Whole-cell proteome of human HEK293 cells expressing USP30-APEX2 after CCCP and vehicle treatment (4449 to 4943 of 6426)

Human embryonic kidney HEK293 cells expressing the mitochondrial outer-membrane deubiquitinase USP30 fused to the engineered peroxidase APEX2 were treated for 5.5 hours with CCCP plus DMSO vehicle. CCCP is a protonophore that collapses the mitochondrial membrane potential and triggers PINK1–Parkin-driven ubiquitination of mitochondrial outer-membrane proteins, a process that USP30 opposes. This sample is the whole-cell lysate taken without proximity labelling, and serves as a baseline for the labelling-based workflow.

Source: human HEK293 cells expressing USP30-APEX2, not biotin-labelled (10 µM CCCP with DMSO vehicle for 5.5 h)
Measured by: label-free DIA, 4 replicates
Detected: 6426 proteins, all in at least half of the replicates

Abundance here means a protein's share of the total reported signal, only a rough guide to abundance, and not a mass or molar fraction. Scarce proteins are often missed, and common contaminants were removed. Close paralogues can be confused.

RFX1  19 ppm
CMTM4  19 ppm
SLC5A6  19 ppm
RXRB  19 ppm
POLR3K  19 ppm
FYCO1  19 ppm
MFSD1  19 ppm
PHKA2  19 ppm
TMEM192  19 ppm
GATA6  19 ppm
MED17  19 ppm
DCAF13  19 ppm
IFRD2  19 ppm
THADA  19 ppm
NSMCE2  19 ppm
VEZT  19 ppm
TSR3  19 ppm
CAPN7  19 ppm
TTYH3  19 ppm
GGCX  19 ppm
KIF7  19 ppm
RNF138  19 ppm
GHDC  19 ppm
SIRT5  19 ppm
FBXO7  19 ppm
TOM1L1  19 ppm
CDCA3  19 ppm
MIB1  19 ppm
EHMT1  19 ppm
ERAP1  19 ppm
SARM1  18 ppm
SELENOI  18 ppm
WDFY1  18 ppm
LAMB2  18 ppm
INTS2  18 ppm
SLC7A2  18 ppm
GTF2H2/GTF2H2C  18 ppm
SLC12A4  18 ppm
TSC22D3  18 ppm
KCTD16  18 ppm, detected in 3 of 4
PHKB  18 ppm
TTK  18 ppm
PIGG  18 ppm
PHRF1  18 ppm
ACP2  18 ppm
TRAPPC6B  18 ppm
SHC1  18 ppm
RBM41  18 ppm
FBXL18  18 ppm
FHIP2A  18 ppm
ZBTB33  18 ppm
RIMOC1  18 ppm
MECR  18 ppm
RTL8A  18 ppm
BAG5  18 ppm
RB1  18 ppm
RABEP2  18 ppm
ARID1B  18 ppm
SEPTIN10  18 ppm
TFAP4  18 ppm
MAZ  18 ppm
KRAS  18 ppm
TRAPPC13  18 ppm
ANLN  18 ppm
PLK1  18 ppm
PCNT  18 ppm
RSF1  18 ppm
UTP6  18 ppm
DOCK1  18 ppm
MPP7  18 ppm
STK10  18 ppm
GRK6  18 ppm
TMEM179B  18 ppm
APOOL  18 ppm
NMT2  18 ppm
ACTR6  18 ppm
PEX3  18 ppm
AGO1  18 ppm
SF3B5  18 ppm
NT5DC3  18 ppm
CRIPT  18 ppm
ADAT3  18 ppm
ETNK1  18 ppm
TMED8  18 ppm
STAU2  18 ppm
RBPMS  18 ppm
SMG9  18 ppm
WDR13  18 ppm
ZNF320/ZNF845  18 ppm
SLMAP  18 ppm
KIF23  18 ppm
TRIM9  18 ppm
CHMP7  18 ppm
KIAA0930  18 ppm
APH1A  18 ppm
ASMTL  18 ppm
LIMD1  18 ppm
RBM38  18 ppm
GLB1L2  18 ppm
PPP1R9B  18 ppm
APOL2  18 ppm
PHACTR4  18 ppm
NAGLU  18 ppm
RNF220  18 ppm
TMF1  18 ppm
MTMR9  18 ppm
GABPB1  18 ppm
MYO9B  18 ppm
GNAZ  18 ppm
PPP2R5E  18 ppm
TAP2  18 ppm
LATS1  18 ppm
ADA  18 ppm
DCP1B  18 ppm
MYCBP2  18 ppm
SLC9A6  18 ppm
NEFL  18 ppm
TMEM161A  18 ppm
SASS6  18 ppm
FBXL12  18 ppm
AKT2  18 ppm
PUS7L  18 ppm
CCNL1  18 ppm
SNTB1  18 ppm
GDE1  17 ppm
KIF3B  17 ppm
TPBG  17 ppm
ATF7IP  17 ppm
ABAT  17 ppm
TSC22D2  17 ppm
WDR45  17 ppm
MFF  17 ppm
NR3C1  17 ppm
EOGT  17 ppm
CHMP4C  17 ppm
EZH2  17 ppm
LMBR1  17 ppm
GRIP1  17 ppm
BPHL  17 ppm
INTS4  17 ppm
TUSC2  17 ppm
MBD2  17 ppm
SPNS1  17 ppm
DEGS1  17 ppm
UBE2J1  17 ppm
KIAA1671  17 ppm
FBXW9  17 ppm
SLBP  17 ppm
RAD51AP1  17 ppm
DTNBP1  17 ppm
TMEM181  17 ppm
NOL8  17 ppm
MECP2  17 ppm
NMRAL1  17 ppm
DCTD  17 ppm
PPP2R5A  17 ppm
TSC22D4  17 ppm
C19orf47  17 ppm
SEC24D  17 ppm
SETDB1  17 ppm
EPS8  17 ppm
WDR75  17 ppm
SMC6  17 ppm
CDC42BPA  17 ppm
OCIAD2  17 ppm
STK38L  17 ppm
ARL15  17 ppm
TTC39C  17 ppm
MCAM  17 ppm
CD151  17 ppm
KLHL13  17 ppm
CCNY  17 ppm
LRRC1  17 ppm
FAM118B  17 ppm
PSAP  17 ppm
GULP1  17 ppm
PANK1  17 ppm
OTULINL  17 ppm
ARVCF  17 ppm
HPS6  17 ppm
HAUS3  17 ppm
VMA22  17 ppm
SMG1  17 ppm
CRLF3  17 ppm
LENG1  17 ppm
VCAN  17 ppm
DOP1B  17 ppm
ARMC10  17 ppm
NDRG2  17 ppm
SPINDOC  17 ppm
PARP2  17 ppm
ANKS1A  17 ppm
YIPF4  17 ppm
SNX7  17 ppm
INTS9  17 ppm
R3HDM2  17 ppm, detected in 3 of 4
EML1  17 ppm
TRIM32  17 ppm
CHD7  17 ppm
CHCHD1  17 ppm
EDEM3  17 ppm
KEAP1  17 ppm
MMS22L  17 ppm
PCDH7  17 ppm
RAD51C  17 ppm
ALG12  17 ppm
MPP2  17 ppm
COQ9  17 ppm
METTL26  17 ppm
BUD13  17 ppm
NFXL1  17 ppm
PEX1  17 ppm
CUL7  16 ppm
TDP2  16 ppm
GXYLT1  16 ppm
TMEM38B  16 ppm
VPS35L  16 ppm
LRRC20  16 ppm
NAA30  16 ppm
GPR107  16 ppm
NME6  16 ppm
MRM2  16 ppm
IGF1R  16 ppm
ABCB8  16 ppm
GCC2  16 ppm
METTL3  16 ppm
FRYL  16 ppm
HDHD3  16 ppm
PLXDC2  16 ppm
MYO18A  16 ppm
WDR7  16 ppm
ASRGL1  16 ppm
RIPOR1  16 ppm
TATDN3  16 ppm
GSTZ1  16 ppm
BLOC1S4  16 ppm
FMC1  16 ppm
RINT1  16 ppm
GMEB2  16 ppm
CSNK1D  16 ppm
MID1  16 ppm
FAM32A  16 ppm
NCOA6  16 ppm
NSMCE4A  16 ppm
SLU7  16 ppm
RING1  16 ppm
JMJD4  16 ppm
CDC20  16 ppm
SETD2  16 ppm
SH3BP1  16 ppm
TMT1B  16 ppm
STK11IP  16 ppm
NRGN  16 ppm
NSL1  16 ppm
OSTC  16 ppm
DDX11L8  16 ppm
FAM120C  16 ppm
ELP5  16 ppm
CAMKK1  16 ppm
CPTP  16 ppm
COMP  16 ppm
LDLRAP1  16 ppm
PDPR  16 ppm
TENT4B  16 ppm
ARG2  16 ppm
PHF2  16 ppm
HECTD3  16 ppm
ZNF629  16 ppm
UBXN6  16 ppm
ARHGEF11  16 ppm
OTUD4  16 ppm
MAN1A1  16 ppm
RNF123  16 ppm
CAMK4  16 ppm
COMMD10  16 ppm
UFSP2  16 ppm
DDR2  16 ppm
CCNC  16 ppm
ANAPC4  16 ppm
KIF21A  16 ppm
ZHX1  16 ppm
KBTBD6  16 ppm
ATR  16 ppm
SETMAR  16 ppm
PIK3R1  16 ppm
FHL2  16 ppm, detected in 3 of 4
GABARAP  16 ppm
DHODH  16 ppm
DHRS13  16 ppm
MBD1  16 ppm
KIF1C  16 ppm
MLF2  16 ppm
LYRM4  16 ppm
OTUD7B  16 ppm
SMG8  16 ppm
AHCYL2  16 ppm
REEP4  16 ppm
THAP11  16 ppm
RC3H1  16 ppm
POFUT2  16 ppm
EPHA7  16 ppm
CRADD  16 ppm
RCCD1  16 ppm
ADAMTS1  16 ppm
MTMR6  16 ppm
FKBP15  16 ppm
SETD1A  16 ppm
SLC35E1  16 ppm
IFT172  16 ppm
DDX59  16 ppm
PLEKHA1  16 ppm
HMCES  16 ppm
EAPP  16 ppm
CNOT8  16 ppm
AKAP9  16 ppm
KDELR1  16 ppm
SLAIN1  16 ppm
GDAP2  16 ppm
MAP3K21  16 ppm
TANGO6  16 ppm
MCM3AP  16 ppm
CASP2  16 ppm
NHSL1  16 ppm
TRADD  16 ppm
TMEM164  16 ppm
SRSF8  16 ppm
PPP4R3B  16 ppm
TMED3  16 ppm
PXK  16 ppm
GARRE1  16 ppm
ATP7A  16 ppm
ZFAND6  16 ppm
KIFAP3  16 ppm
RMND1  16 ppm
ESS2  16 ppm
NUP42  16 ppm
VPS72  15 ppm
DENND11  15 ppm
CASP6  15 ppm
SRBD1  15 ppm
SMG5  15 ppm
APLP2  15 ppm
UBP1  15 ppm
IQSEC1  15 ppm
VASH1  15 ppm
PTPN12  15 ppm
TDP1  15 ppm
UBL7  15 ppm
PGS1  15 ppm
TANC2  15 ppm
ACP6  15 ppm
MAP7D2  15 ppm
SERPING1  15 ppm
ZNF593  15 ppm
USF2  15 ppm
RMC1  15 ppm
CPS1  15 ppm
DNASE1  15 ppm
LENG8  15 ppm
TPK1  15 ppm
THNSL1  15 ppm
TAF6L  15 ppm
POMK  15 ppm
PNPLA6  15 ppm
ING4  15 ppm
MSL1  15 ppm
COG3  15 ppm
RNF185  15 ppm
CDYL  15 ppm
NCOA2  15 ppm
ATG2A  15 ppm
TAF5  15 ppm
FLVCR1  15 ppm
ZSWIM8  15 ppm
ABLIM1  15 ppm
EXOG  15 ppm
SPATS2  15 ppm
ZNF711  15 ppm
DNTTIP1  15 ppm
GOLGA7  15 ppm
PSMG4  15 ppm
YPEL5  15 ppm
RTN4IP1  15 ppm
ECE1  15 ppm
ABR  15 ppm
PIK3R2  15 ppm
LEF1  15 ppm
RAD51  15 ppm
DIAPH3  15 ppm
TCEAL1  15 ppm
ATE1  15 ppm
CACUL1  15 ppm
TCEA2  15 ppm
CETN3  15 ppm
SELENON  15 ppm
NEDD4  15 ppm
ENDOG  15 ppm
MTO1  15 ppm
MPZL1  15 ppm
PPCDC  15 ppm
GTPBP2  15 ppm
FAM204A  15 ppm
MFN2  15 ppm
HAUS7  15 ppm
BCKDK  15 ppm
DNAJC5  15 ppm
RALGAPA1  15 ppm
TRAPPC8  15 ppm
PRORP  15 ppm
GSE1  15 ppm
KLHL11  15 ppm
PRKD2  15 ppm
AFF4  15 ppm
STAM2  15 ppm
ERO1B  15 ppm
MTG1  15 ppm
ZBTB8OS  15 ppm
UBR1  15 ppm
TUBGCP6  15 ppm
COL18A1  15 ppm
VANGL1  15 ppm
CDAN1  15 ppm
SIAE  15 ppm
RDH10  15 ppm
SLC30A9  15 ppm
SDC2  15 ppm
ERLEC1  15 ppm
MTMR14  15 ppm
KIF13B  15 ppm
SYK  15 ppm
CLSPN  15 ppm
INPP5B  15 ppm
POU3F2  15 ppm
GIT2  15 ppm
TIPIN  15 ppm
KCTD9  15 ppm
TMEM245  15 ppm
EYA4  15 ppm
MAU2  15 ppm
GRB10  15 ppm
MASTL  15 ppm
DGCR6L  15 ppm
MAD2L2  15 ppm
COL4A2  15 ppm
CAMKK2  15 ppm
UBE2H  15 ppm
TTC28  15 ppm
HDAC3  15 ppm
TAF8  14 ppm
SCFD2  14 ppm
ARHGAP21  14 ppm
UACA  14 ppm
ZBTB21  14 ppm
KIAA2013  14 ppm
WDTC1  14 ppm
PIGO  14 ppm
NRDE2  14 ppm
UBAC1  14 ppm
EDRF1  14 ppm
PKMYT1  14 ppm
CEMIP2  14 ppm
PPFIBP1  14 ppm
CHPT1  14 ppm
ARHGAP12  14 ppm
HEMK2  14 ppm
IPO13  14 ppm
PHC1  14 ppm
AGPAT3  14 ppm
RMND5A  14 ppm
TRPT1  14 ppm
TAOK2  14 ppm
GLCCI1  14 ppm
MSMO1  14 ppm
METTL5  14 ppm
GTF2H4  14 ppm
NEURL4  14 ppm
MTIF3  14 ppm
PEX16  14 ppm
MTX3  14 ppm
NBAS  14 ppm
SUPT7L  14 ppm
SLC25A36  14 ppm
NFIB  14 ppm
TPPP  14 ppm
MED6  14 ppm
ANAPC16  14 ppm
PRKD1  14 ppm
WDR59  14 ppm
MB21D2  14 ppm
SLC19A1  14 ppm
ANGEL2  14 ppm
JMY  14 ppm
PDE6D  14 ppm
IFT74  14 ppm
POLB  14 ppm